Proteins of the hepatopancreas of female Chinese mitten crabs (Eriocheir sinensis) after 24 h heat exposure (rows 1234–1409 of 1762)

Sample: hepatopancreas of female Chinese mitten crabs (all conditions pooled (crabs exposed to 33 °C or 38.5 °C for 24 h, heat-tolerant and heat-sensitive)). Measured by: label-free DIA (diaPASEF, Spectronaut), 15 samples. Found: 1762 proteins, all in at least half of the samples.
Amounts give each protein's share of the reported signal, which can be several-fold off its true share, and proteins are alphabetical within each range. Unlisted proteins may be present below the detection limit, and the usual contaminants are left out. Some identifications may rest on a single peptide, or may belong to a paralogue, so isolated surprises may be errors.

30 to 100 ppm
Id,Name,Matched species
128up,XP_042233019.1 GTP-binding protein 128up-like,Homarus americanus
4CL3,"XP_045106125.1 acyl-CoA ligase lcsD-like, partial",Portunus trituberculatus
ABCB1,XP_045124671.1 ATP-dependent translocase ABCB1-like isoform X1,Portunus trituberculatus
ABHD16A,XP_045125488.1 LOW QUALITY PROTEIN: phosphatidylserine lipase ABHD16A-like,Portunus trituberculatus
acat1,"XP_045119126.1 acetyl-CoA acetyltransferase, mitochondrial-like isoform X2",Portunus trituberculatus
ACOX1,KAG0716699.1 Peroxisomal acyl-coenzyme A oxidase 1,Chionoecetes opilio
AhcyL1,XP_045123247.1 adenosylhomocysteinase-like 1 isoform X2,Portunus trituberculatus
aldh1l1,KAG0711342.1 Cytosolic 10-formyltetrahydrofolate dehydrogenase,Chionoecetes opilio
Aldh8a1,XP_045131050.1 2-aminomuconic semialdehyde dehydrogenase-like isoform X4,Portunus trituberculatus
amy,AIJ02079.1 amylase,Penaeus vannamei
ANGPTL7,XP_045124623.1 angiopoietin-4-like,Portunus trituberculatus
APMAP,XP_045129838.1 adipocyte plasma membrane-associated protein-like,Portunus trituberculatus
Arsb,XP_045581862.1 arylsulfatase I-like,Procambarus clarkii
Bhmt,XP_045110783.1 betaine--homocysteine S-methyltransferase 1-like isoform X2,Portunus trituberculatus
BNIP1,XP_045125429.1 vesicle transport protein SEC20-like isoform X1,Portunus trituberculatus
BSG,KAG0711637.1 Basigin,Chionoecetes opilio
Ca13,ABN51213.1 cytoplasmic carbonic anydrase,Callinectes sapidus
CAPSL,XP_045131261.1 crustacean calcium-binding protein 23-like,Portunus trituberculatus
Cbwd1,XP_045113784.1 COBW domain-containing protein 1-like isoform X1,Portunus trituberculatus
CBX1,XP_045111822.1 chromobox protein homolog 1-like isoform X1,Portunus trituberculatus
ccdc93,KAG0729148.1 Coiled-coil domain-containing protein 93,Chionoecetes opilio
CDK5,XP_042218538.1 cyclin-dependent-like kinase 5,Homarus americanus
CERS3,XP_045137900.1 ceramide synthase 2-like,Portunus trituberculatus
Cfdp1,XP_045115190.1 craniofacial development protein 1-like,Portunus trituberculatus
Chia,AFF59213.1 chitinase,Charybdis japonica
Chia,AKP18002.1 chitinase 3,Eriocheir sinensis
CHM,XP_045123422.1 rab proteins geranylgeranyltransferase component A-like,Portunus trituberculatus
CHORD,XP_045132805.1 cysteine and histidine-rich domain-containing protein-like isoform X1,Portunus trituberculatus
CNDP2,XP_042240826.1 cytosolic non-specific dipeptidase-like isoform X1,Homarus americanus
Coq6,"XP_045113890.1 ubiquinone biosynthesis monooxygenase COQ6, mitochondrial-like",Portunus trituberculatus
CORO1B,XP_045125675.1 coronin-1A-like isoform X4,Portunus trituberculatus
cphE,XP_018019128.1 PREDICTED: cyanophycinase-like,Hyalella azteca
creld2-a,XP_045121177.1 cysteine-rich with EGF-like domain protein 2,Portunus trituberculatus
Crnkl1,XP_045138259.1 crooked neck-like protein 1,Portunus trituberculatus
Cyt-b5,KAG0719456.1 Cytochrome b5,Chionoecetes opilio
Cyt-b5-r,AKZ60845.1 fatty acyl-CoA delta6-b desaturase,Eriocheir sinensis
Dap,XP_045135636.1 death-associated protein 1-like,Portunus trituberculatus
Dcp-1,AKS36883.1 caspase 7,Eriocheir sinensis
DERA,XP_045127183.1 deoxyribose-phosphate aldolase-like,Portunus trituberculatus
dicer1,XP_045131059.1 LOW QUALITY PROTEIN: endoribonuclease Dicer-like,Portunus trituberculatus
EEA1,XP_045124901.1 early endosome antigen 1-like,Portunus trituberculatus
EFTUD2,XP_045125566.1 LOW QUALITY PROTEIN: 116 kDa U5 small nuclear ribonucleoprotein component-like,Portunus trituberculatus
eIF3-S8,XP_045127493.1 eukaryotic translation initiation factor 3 subunit C-like,Portunus trituberculatus
ENAH,XP_045128307.1 protein enabled-like isoform X5,Portunus trituberculatus
ENOPH1,XP_045135820.1 enolase-phosphatase E1-like,Portunus trituberculatus
Epn2,KAG0716365.1 Epsin-2,Chionoecetes opilio
Eps15l1,XP_045116309.1 epidermal growth factor receptor substrate 15-like 1 isoform X1,Portunus trituberculatus
ERG26,XP_045136114.1 3 beta-hydroxysteroid dehydrogenase type 7-like isoform X1,Portunus trituberculatus
ERI3,KAG0724054.1 ERI1 exoribonuclease 3,Chionoecetes opilio
FH,"XP_045112403.1 fumarate hydratase, mitochondrial-like isoform X1",Portunus trituberculatus
GA12348,XP_045130330.1 OCIA domain-containing protein 1-like,Portunus trituberculatus
GA15091,XP_045138865.1 protein GDAP2 homolog isoform X2,Portunus trituberculatus
Gba,XP_045135413.1 lysosomal acid glucosylceramidase-like isoform X1,Portunus trituberculatus
GCD2,KAG0715882.1 Translation initiation factor eIF-2B subunit delta,Chionoecetes opilio
Golga4,XP_045127964.1 golgin subfamily A member 4-like isoform X1,Portunus trituberculatus
GOSR1,XP_045128068.1 Golgi SNAP receptor complex member 1-like,Portunus trituberculatus
H1-8,XP_045103083.1 sperm-specific protein PHI-2B-like,Portunus trituberculatus
Hadha,"XP_037791149.1 trifunctional enzyme subunit alpha, mitochondrial-like",Penaeus monodon
hdac1-b,XP_045107406.1 LOW QUALITY PROTEIN: histone deacetylase 1-like,Portunus trituberculatus
HMCN1,XP_045130544.1 hemicentin-1-like,Portunus trituberculatus
Huwe1,QIV65110.1 HUWE1 protein,Scylla paramamosain
Hyou1,XP_045598067.1 hypoxia up-regulated protein 1-like isoform X3,Procambarus clarkii
IDH3B,XP_045109976.1 isocitrate dehydrogenase,Portunus trituberculatus
Ids,XP_045130040.1 iduronate 2-sulfatase-like,Portunus trituberculatus
Igbp1,XP_045119353.1 immunoglobulin-binding protein 1-like,Portunus trituberculatus
inx2,XP_037779354.1 uncharacterized protein LOC119575885,Penaeus monodon
IQSEC1,XP_045120569.1 IQ motif and SEC7 domain-containing protein 1-like isoform X1,Portunus trituberculatus
KDM5A,XP_045102596.1 lysine-specific demethylase 5A-like isoform X1,Portunus trituberculatus
l(2)37Cc,ADM64319.1 prohibitin,Eriocheir sinensis
Lactb,"XP_045133384.1 serine beta-lactamase-like protein LACTB, mitochondrial isoform X1",Portunus trituberculatus
LIMS1,XP_045118263.1 LIM and senescent cell antigen-like-containing domain protein 1 isoform X1,Portunus trituberculatus
LMAN1,XP_045101720.1 protein ERGIC-53-like isoform X1,Portunus trituberculatus
LSM4,XP_042233993.1 U6 snRNA-associated Sm-like protein LSm4 isoform X1,Homarus americanus
Mlp84B,XP_045108094.1 muscle LIM protein Mlp84B-like isoform X1,Portunus trituberculatus
msrB,KAG0718002.1 Peptide methionine sulfoxide reductase MsrB,Chionoecetes opilio
Mylk,XP_045113751.1 titin homolog,Portunus trituberculatus
NAE1,XP_045138460.1 NEDD8-activating enzyme E1 regulatory subunit-like,Portunus trituberculatus
NAGA,XP_045127192.1 alpha-N-acetylgalactosaminidase-like,Portunus trituberculatus
ncbi_126981060,XP_045137905.1 chitin deacetylase 7-like,Portunus trituberculatus
ncbi_126985829,XP_045129686.1 uncharacterized protein LOC123515208,Portunus trituberculatus
ncbi_126986379,XP_045104395.1 ciliary rootlet coiled-coil protein 2-like,Portunus trituberculatus
ncbi_126986466,XP_045103366.1 uncharacterized protein LOC123499432 isoform X2,Portunus trituberculatus
ncbi_126986700,XP_045130390.1 oplophorus-luciferin 2-monooxygenase non-catalytic subunit-like isoform X1,Portunus trituberculatus
ncbi_126986746,"XP_045120292.1 28S ribosomal protein S36, mitochondrial-like",Portunus trituberculatus
ncbi_126986836,XP_045117349.1 ABC transporter F family member 4-like,Portunus trituberculatus
ncbi_126987732,XP_045136090.1 uncharacterized protein LOC123519026,Portunus trituberculatus
ncbi_126988415,XP_045134931.1 uncharacterized protein LOC123518273,Portunus trituberculatus
ncbi_126989950,KAG0722755.1 Vascular endothelial growth factor A,Chionoecetes opilio
ncbi_126993496,"XP_045111167.1 beta-1,4-galactosyltransferase galt-1-like isoform X1",Portunus trituberculatus
ncbi_126994152,,
ncbi_126995522,XP_045129334.1 uncharacterized protein LOC123515025 isoform X4,Portunus trituberculatus
ncbi_126995985,XP_045120904.1 uncharacterized protein LOC123510132 isoform X2,Portunus trituberculatus
ncbi_126996088,XP_045121139.1 glycosylphosphatidylinositol-anchored high density lipoprotein-binding protein 1-like,Portunus trituberculatus
ncbi_126996222,"XP_045121148.1 dol-P-Man:Man(7)GlcNAc(2)-PP-Dol alpha-1,6-mannosyltransferase-like isoform X7",Portunus trituberculatus
ncbi_126996615,XP_045111393.1 uncharacterized protein LOC123504713,Portunus trituberculatus
ncbi_126998516,XP_045101061.1 uncharacterized protein LOC123498049,Portunus trituberculatus
ncbi_126998555,KAG0718541.1 Venom allergen 5,Chionoecetes opilio
ncbi_126999036,XP_045135866.1 uncharacterized protein LOC123518880 isoform X1,Portunus trituberculatus
ncbi_126999754,XP_045133150.1 protein CDV3 homolog,Portunus trituberculatus
ncbi_127000416,XP_045121851.1 uncharacterized protein LOC123510628,Portunus trituberculatus
ncbi_127003438,XP_045136664.1 adhesive plaque matrix protein-like isoform X1,Portunus trituberculatus
ncbi_127007358,XP_045110472.1 golgin subfamily B member 1-like,Portunus trituberculatus
ncbi_127008390,XP_045123682.1 cell surface glycoprotein 1-like isoform X1,Portunus trituberculatus
ncbi_127008705,XP_045124306.1 uncharacterized protein LOC123512164,Portunus trituberculatus
ncbi_127009639,XP_045139204.1 uncharacterized protein LOC123520720 isoform X1,Portunus trituberculatus
ncs-2,XP_042214129.1 neuronal calcium sensor 2-like,Homarus americanus
NDUFB8,"XP_045135022.1 NADH dehydrogenase [ubiquinone] 1 beta subcomplex subunit 8, mitochondrial-like",Portunus trituberculatus
NDUFB9,XP_045132095.1 NADH dehydrogenase [ubiquinone] 1 beta subcomplex subunit 9-like,Portunus trituberculatus
Ndufs4,"XP_045137680.1 NADH dehydrogenase [ubiquinone] iron-sulfur protein 4, mitochondrial-like",Portunus trituberculatus
NDUFS8,"XP_045136337.1 NADH dehydrogenase [ubiquinone] iron-sulfur protein 8, mitochondrial-like",Portunus trituberculatus
ninaB,KAG0726478.1 Carotenoid isomerooxygenase,Chionoecetes opilio
NMT2,XP_045120056.1 glycylpeptide N-tetradecanoyltransferase-like isoform X1,Portunus trituberculatus
Npl4,XP_045120770.1 nuclear protein localization protein 4 homolog isoform X2,Portunus trituberculatus
nt5c2,XP_045133639.1 cytosolic purine 5'-nucleotidase-like isoform X1,Portunus trituberculatus
PANK4,XP_042242173.1 4'-phosphopantetheine phosphatase-like isoform X3,Homarus americanus
PARP1,XP_045128748.1 poly,Portunus trituberculatus
PARP12,XP_045127388.1 protein mono-ADP-ribosyltransferase PARP12-like,Portunus trituberculatus
Pbld2,XP_045134441.1 LOW QUALITY PROTEIN: phenazine biosynthesis-like domain-containing protein,Portunus trituberculatus
PCDHGA4,XP_045128379.1 uncharacterized protein LOC123514532 isoform X3,Portunus trituberculatus
PEX14,XP_045138520.1 peroxisomal membrane protein PEX14-like,Portunus trituberculatus
PFDN6,XP_045111616.1 prefoldin subunit 6-like,Portunus trituberculatus
Pfkfb1,"XP_045108888.1 6-phosphofructo-2-kinase/fructose-2,6-bisphosphatase 1-like isoform X2",Portunus trituberculatus
Pgpep1,XP_045133902.1 pyroglutamyl-peptidase 1-like,Portunus trituberculatus
PHPT1,XP_045108675.1 14 kDa phosphohistidine phosphatase-like,Portunus trituberculatus
PITPNA,XP_045129582.1 phosphatidylinositol transfer protein beta isoform-like isoform X4,Portunus trituberculatus
PITPNA,XP_045597819.1 phosphatidylinositol transfer protein alpha isoform-like isoform X3,Procambarus clarkii
Plaa,KAG0717763.1 Phospholipase A-2-activating protein,Chionoecetes opilio
Ppfibp1,XP_045134252.1 uncharacterized protein LOC123517816 isoform X1,Portunus trituberculatus
ppp4cb,XP_045600625.1 serine/threonine-protein phosphatase 4 catalytic subunit isoform X1,Procambarus clarkii
PRCP,XP_045116836.1 lysosomal Pro-X carboxypeptidase-like,Portunus trituberculatus
PRMT1,XP_045129055.1 protein arginine N-methyltransferase 1-like isoform X4,Portunus trituberculatus
PSMB6,XP_045104244.1 proteasome subunit beta type-6-like,Portunus trituberculatus
Psme3ip1,XP_045139434.1 PSME3-interacting protein-like isoform X2,Portunus trituberculatus
PWP1,XP_045121588.1 periodic tryptophan protein 1 homolog,Portunus trituberculatus
RABGGTA,XP_045119779.1 geranylgeranyl transferase type-2 subunit alpha-like,Portunus trituberculatus
rae1,XP_045131896.1 protein Rae1-like,Portunus trituberculatus
rap1gds1-a,XP_045135546.1 rap1 GTPase-GDP dissociation stimulator 1-like isoform X3,Portunus trituberculatus
REEP5,KAG0698161.1 Receptor expression-enhancing protein 5,Chionoecetes opilio
Rel,ADM14334.1 relish,Eriocheir sinensis
RhoL,XP_045114124.1 ras-related protein ced-10-like,Portunus trituberculatus
RPA1,XP_045135026.1 replication protein A 70 kDa DNA-binding subunit-like,Portunus trituberculatus
RpII215,XP_042889303.1 DNA-directed RNA polymerase II subunit RPB1-like,Penaeus japonicus
RpL19,XP_045109895.1 60S ribosomal protein L19-like,Portunus trituberculatus
RPL26,KAG0721192.1 60S ribosomal protein L26,Chionoecetes opilio
rps20,KAG0715992.1 40S ribosomal protein S20,Chionoecetes opilio
RpS23,XP_045126955.1 40S ribosomal protein S23,Portunus trituberculatus
RtcB,XP_045137538.1 RNA-splicing ligase RtcB homolog,Portunus trituberculatus
ruvbl2,XP_045130555.1 ruvB-like 2,Portunus trituberculatus
ry,XP_045109507.1 xanthine dehydrogenase/oxidase-like isoform X1,Portunus trituberculatus
SF3B1,XP_045136847.1 LOW QUALITY PROTEIN: splicing factor 3B subunit 1-like,Portunus trituberculatus
sf3b3,XP_045121831.1 splicing factor 3B subunit 3-like,Portunus trituberculatus
SLC27A4,XP_045126369.1 long-chain fatty acid transport protein 4-like isoform X2,Portunus trituberculatus
SLC34A2,XP_045103221.1 LOW QUALITY PROTEIN: sodium-dependent phosphate transport protein 2B-like,Portunus trituberculatus
Slc4a7,XP_045135593.1 sodium-driven chloride bicarbonate exchanger-like isoform X1,Portunus trituberculatus
SLC9A3R1,XP_045111015.1 LOW QUALITY PROTEIN: Na(+)/H(+) exchange regulatory cofactor NHE-RF1-like,Portunus trituberculatus
smc3,XP_045128734.1 structural maintenance of chromosomes protein 3-like isoform X1,Portunus trituberculatus
smpd5,XP_045119179.1 sphingomyelin phosphodiesterase 5-like,Portunus trituberculatus
SPHK2,XP_045115538.1 sphingosine kinase 2-like isoform X1,Portunus trituberculatus
STRN3,XP_045119594.1 striatin-3-like,Portunus trituberculatus
SULT1B1,XP_045601845.1 sulfotransferase 1E1-like,Procambarus clarkii
TAGLN2,XP_045138343.1 myophilin-like,Portunus trituberculatus
Tao,XP_045137505.1 serine/threonine-protein kinase Tao-like isoform X1,Portunus trituberculatus
TIMM44,XP_042213333.1 mitochondrial import inner membrane translocase subunit TIM44-like,Homarus americanus
TMEM30A,KAG0692481.1 Cell cycle control protein 50A,Chionoecetes opilio
TRABD,KAG0719119.1 TraB domain-containing protein,Chionoecetes opilio
TSG101,XP_045125039.1 LOW QUALITY PROTEIN: tumor susceptibility gene 101 protein-like,Portunus trituberculatus
TUBA1A,XP_045132007.1 tubulin alpha-1A chain,Portunus trituberculatus
UBA2,AGC75067.1 SUMO-activating enzyme subunit 2,Eriocheir sinensis
UBE2M,XP_042856734.1 NEDD8-conjugating enzyme Ubc12-like,Penaeus japonicus
unc45b,XP_045105899.1 LOW QUALITY PROTEIN: protein unc-45 homolog B-like,Portunus trituberculatus
USP9X,XP_042215326.1 probable ubiquitin carboxyl-terminal hydrolase FAF-X isoform X1,Homarus americanus
VAMP4,XP_045106254.1 vesicle-associated membrane protein 4-like,Portunus trituberculatus
Vwa7,XP_045594468.1 von Willebrand factor A domain-containing protein 7-like isoform X1,Procambarus clarkii
XPO7,XP_045115331.1 exportin-7-like isoform X3,Portunus trituberculatus
YJU2,XP_045131470.1 splicing factor YJU2-like,Portunus trituberculatus
Zpr1,XP_045106937.1 zinc finger protein ZPR1-like,Portunus trituberculatus